== Mus musculus Maternal embryonic leucine zipper kinase (Melk) [Q61846] ==

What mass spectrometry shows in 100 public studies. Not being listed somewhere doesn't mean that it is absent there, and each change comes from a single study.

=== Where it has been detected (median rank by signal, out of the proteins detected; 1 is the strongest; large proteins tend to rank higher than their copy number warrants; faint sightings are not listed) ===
* E0771 cells; #1400 of 6000 (1 study)
* retinal progenitor cells; #1400 of 4700 (1 study)
* spermatocytes; #1800 of 7000 (1 study)
* MutuDC cells; #2000 of 6400 (1 study)
* head; #2200 of 5800 (1 study)
* spermatogonia; #2300 of 5900 (2 studies, 1900 to 2800)
* lung adenocarcinoma cells; #2500 of 5500 (1 study)
* B16-F10 cells; #2900 of 7400 (1 study)
* CGR8 cells; #2600 of 6000 (1 study)
* embryo; #2600 of 5700 (1 study)
* mini-oocytes; #2700 of 6000 (1 study)
* posterior presomitic mesoderm; #3000 of 7400 (1 study)
* anterior presomitic mesoderm; #3000 of 7500 (1 study)
* embryonic stem cells; #2500 of 5100 (22 studies, middle half 2200 to 2900)
* pluripotent stem cells; #3000 of 7000 (1 study)
* somites; #3100 of 7500 (1 study)
* bone marrow inflammatory monocytes; #3000 of 6700 (1 study)
* embryonic fibroblasts; #3300 of 7700 (7 studies, 2500 to 5700)
* spinal cord neural stem cells; #2800 of 5400 (1 study)
* embryo head; #3200 of 7400 (1 study)
* induced regulatory T cells; #2300 of 3800 (1 study)
* gastruloids; #2700 of 5000 (1 study)
* MH22a cells; #3200 of 6300 (1 study)
* lymph node T cells; #3400 of 7000 (1 study)
* CLU177 cells; #2600 of 4100 (1 study)
* immortalized bone marrow-derived macrophages; #3000 of 5100 (1 study)
* colon epithelial cells; #3400 of 6200 (2 studies, 2300 to 4400)
* blood progenitor cells; #3900 of 8300 (1 study)
* CD8+ T cells; #3600 of 6800 (4 studies, 2800 to 4100)
* neuroblastoma tumor; #4000 of 8200 (2 studies, 3700 to 4300)
* ML-1 cells; #3700 of 7000 (1 study)
* bone marrow-derived macrophages; #3500 of 6300 (3 studies, 2700 to 4200)
* fibroblasts; #3100 of 4800 (1 study)
* Th2 cells; #3900 of 7200 (2 studies, 3500 to 4200)
* NIH-3T3 cells; #3600 of 6200 (2 studies, 3300 to 4000)
* Th17 cells; #3700 of 6000 (1 study)
* Hepa 1-6 cells; #3700 of 6100 (2 studies, 2400 to 5100)
* Neuro-2a cells; #4200 of 7200 (2 studies, 3400 to 5000)
* CD4+ T cells; #4400 of 7400 (2 studies, 4200 to 4600)
* cytotoxic T cells; #4200 of 6600 (1 study)
* tenocytes; #4100 of 6200 (1 study)
* γδT17 cells; #4100 of 6100 (1 study)
* C2C12 cells; #4700 of 7200 (1 study)
* B cells; #4800 of 7500 (1 study)
* muscle stem cells; #4700 of 6900 (1 study)
* T cells; #4900 of 7400 (1 study)
* testis; #5500 of 8900 (2 studies, 4500 to 6400)
* spinal cord stem cell cultures; #5200 of 7700 (1 study)

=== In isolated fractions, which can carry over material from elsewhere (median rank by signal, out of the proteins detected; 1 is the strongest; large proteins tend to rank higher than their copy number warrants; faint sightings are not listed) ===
* bone marrow, cytoplasm; #960 of 7300 (1 study)

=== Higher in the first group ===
* anti-CD40 + IL-4 (40 h) vs naive — B cells purified from lymph nodes of adult C57BL/6 mice — quantified only in CD40 + IL-4 (n=3)
* anti-IgM (40 h) vs naive — B cells purified from lymph nodes of adult C57BL/6 mice — quantified only in IgM (n=3)
* anti-IgM + anti-CD40 (40 h) vs naive — B cells purified from lymph nodes of adult C57BL/6 mice — quantified only in IgM + CD40 (n=3)
* anti-IgM + anti-CD40 + IL-4 (40 h) vs naive — B cells purified from lymph nodes of adult C57BL/6 mice — quantified only in IgM + CD40 + IL-4 (n=3)
* anti-IgM + IL-4 (40 h) vs naive — B cells purified from lymph nodes of adult C57BL/6 mice — quantified only in IgM + IL-4 (n=3)
* FOXK1 overexpression vs empty vector, both activated with CD3/CD28 for 48 h — primary CD4+ T cells from mice transduced with a Foxk1 vector vs primary CD4+ T cells from mice transduced with an empty vector — 1.6× (n=4)
* S phase vs late G1 phase — activated OT-1 CD8 T cells expanded in culture from mouse lymph nodes, fixed and sorted by cell cycle phase — 1.8× (n=3)
* G2 and M phase vs late G1 phase — activated OT-1 CD8 T cells expanded in culture from mouse lymph nodes, fixed and sorted by cell cycle phase — 2.1× (n=3)
* wild-type C. rodentium-attached cells (6 dpi) vs uninfected — EpCAM+ colonic epithelial cells sorted from distal colon of C57BL/6 mice — 1.4× (n=3)
* CRM12 C. rodentium-attached cells (6 dpi) vs uninfected — EpCAM+ colonic epithelial cells sorted from distal colon of C57BL/6 mice — 1.4× (n=3)
* 48 h of epiblast-like cell induction vs untreated — mouse embryonic stem cells (E14TG2a) differentiated towards epiblast-like cells — 1.5× (n=4)
* wild-type Citrobacter rodentium infection vs uninfected — intestinal epithelial cells isolated from the colon of mice — 1.5× (n=2)
* ethanol vs untreated, in wild-type cells — mouse kidney medullary (KM) cells — quantified only in WT EtOH (n=3)
* GCN2iB vs DMSO, in normal arginine medium — mouse MBEC4 brain microvascular endothelial cells — 1.6× (n=3)
* Erk1 R84S vs wild-type Erk1, day 3 — NIH3T3 mouse fibroblast stable clones expressing human Erk1 — 7.6× (n=3)
* siRNA knockdown vs negative control siRNA — cultured NG2-positive pericytes from mouse skin — 3.5× (n=3)

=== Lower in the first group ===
* Eif4a1 knockout vs wild type — splenic B cells from Cd23-cre mice activated for 24 h on CD40L-expressing feeder cells with IL-4 — 3.4× (n=3)
* rapamycin vs no rapamycin, both with anti-IgM + anti-CD40 + IL-4 — primary B cells from mouse lymph nodes, activated in culture — 7.4× (n=3)
* TLR9 ligand added vs none, in wild-type B cells stimulated with anti-IgM and anti-CD40 — splenic CD23+ B cells from mice, purified and stimulated in vitro — 3.3× (n=4)
* TLR9 ligand added vs none, in Rock1 knockout B cells stimulated with anti-IgM and anti-CD40 — splenic CD23+ B cells from mice, purified and stimulated in vitro — 3.3× (n=4)
* LB100 vs control shRNA without drug, both after 3 h telomere uncapping at 37 °C — TRF2ts Trf2-/-;p53-/- mouse embryonic fibroblasts — 1.6× (n=3)
* late 1-cell embryo vs MII oocyte — mouse oocytes and preimplantation embryos — quantified only in MII oocyte (n=3)
* CpG vs mock — MutuDC dendritic cell line from mouse — 2× (n=3)
* zygotene vs leptotene spermatocytes — sorted male germ cells from mouse testis — 1.7× (n=3)

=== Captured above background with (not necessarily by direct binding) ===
* FLAG-Eif4a2 isoform 1 pull-down vs empty FLAG vector — anti-FLAG pull-downs from Eif4a2-knockout mouse embryonic stem cells — 2.6× (n=3)
* FLAG-Eif4a2 PTC pull-down vs empty FLAG vector — anti-FLAG pull-downs from Eif4a2-knockout mouse embryonic stem cells — 3.9× (n=3)

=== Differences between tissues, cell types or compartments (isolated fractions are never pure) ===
* nucleus vs cytosol — mouse neural stem cells — 1.7× lower (n=4)

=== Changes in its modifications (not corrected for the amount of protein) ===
* S399 phosphorylation (Q61846): 30 min of epiblast-like cell induction vs untreated — mouse embryonic stem cells (E14TG2a) differentiated towards epiblast-like cells — 4.4× lower (n=4)
* S399 phosphorylation (Q61846): 1 h of epiblast-like cell induction vs untreated — mouse embryonic stem cells (E14TG2a) differentiated towards epiblast-like cells — 2.6× lower (n=4)
* S399 phosphorylation (Q61846): 72 h of epiblast-like cell induction vs untreated — mouse embryonic stem cells (E14TG2a) differentiated towards epiblast-like cells — 2.3× lower (n=4)
* S452 phosphorylation (Q61846): JAK2 V617F vs wild-type JAK2, both untreated — mouse Ba/F3 pro-B cells expressing JAK2 — 3.1× higher (n=4)
* S452 phosphorylation (Q61846): EPO vs untreated, wild-type JAK2 — mouse Ba/F3 pro-B cells expressing JAK2 — 2.5× higher (n=4)
* S452 phosphorylation (Q61846): ruxolitinib and EPO vs EPO alone, wild-type JAK2 — mouse Ba/F3 pro-B cells expressing JAK2 — 4.4× lower (n=4)
* S452 phosphorylation (Q61846): Ybx1 shRNA knockdown vs non-targeting shRNA — mouse Ba/F3 pro-B cells expressing JAK2 V617F — quantified only in shNT control (n=4)
* S452 phosphorylation (Q61846): day 3 vs day 1 after plating, wild-type Erk1 — mouse NIH3T3 cell clones stably expressing human Erk1 — 3.5× lower (n=3)
* S452 phosphorylation (Q61846): day 3 vs day 1 after plating, Erk1 R84H — mouse NIH3T3 cell clones stably expressing human Erk1 — 3.4× lower (n=3)
* S452 phosphorylation (Q61846): day 3 vs day 1 after plating, Erk1 R84S — mouse NIH3T3 cell clones stably expressing human Erk1 — 3.2× lower (n=3)
* S452 phosphorylation (Q61846): BVD-523 vs no inhibitor, Erk1 R84S, day 3 — mouse NIH3T3 cell clones stably expressing human Erk1 — 2.3× lower (n=3)
* S490 phosphorylation (Q61846): etoposide (0.5 µM, 4 h) vs untreated — mouse embryonic stem cells grown in SILAC medium — 1.8× lower (n=2)
* S497 phosphorylation (Q61846): day 3 vs day 1 after plating, Erk1 R84S — mouse NIH3T3 cell clones stably expressing human Erk1 — 3.7× lower (n=3)
* S521 phosphorylation (Q61846): TNF vs untreated, both insulin-stimulated — mouse 3T3-L1 adipocytes differentiated in culture — 5.6× higher (n=4)
* S521 phosphorylation (Q61846): TNF vs untreated, both unstimulated — mouse 3T3-L1 adipocytes differentiated in culture — 4.9× higher (n=4)
* S521 phosphorylation (Q61846): Ybx1 shRNA knockdown vs non-targeting shRNA — mouse Ba/F3 pro-B cells expressing JAK2 V617F — 1.6× lower (n=4)
* S521 phosphorylation (Q61846): day 3 vs day 1 after plating, wild-type Erk1 — mouse NIH3T3 cell clones stably expressing human Erk1 — 2.9× lower (n=3)
* S521 phosphorylation (Q61846): day 3 vs day 1 after plating, Erk1 R84H — mouse NIH3T3 cell clones stably expressing human Erk1 — 2.4× lower (n=3)
* S521 phosphorylation (Q61846): day 3 vs day 1 after plating, Erk1 R84S — mouse NIH3T3 cell clones stably expressing human Erk1 — 2.6× lower (n=3)
* T345 phosphorylation (Q61846): etoposide (0.5 µM, 4 h) vs untreated — mouse embryonic stem cells grown in SILAC medium — 1.6× lower (n=2)
* Y10 phosphotyrosine (Q61846): Fgfr2 lacking exon 18 vs full-length Fgfr2 — mouse NMuMG mammary epithelial cells stably expressing the indicated construct — quantified only in Fgfr2-dE18 (n=3)
* Y4 phosphotyrosine (Q61846): Fgfr2 lacking exon 18 vs full-length Fgfr2 — mouse NMuMG mammary epithelial cells stably expressing the indicated construct — 2.8× higher (n=3)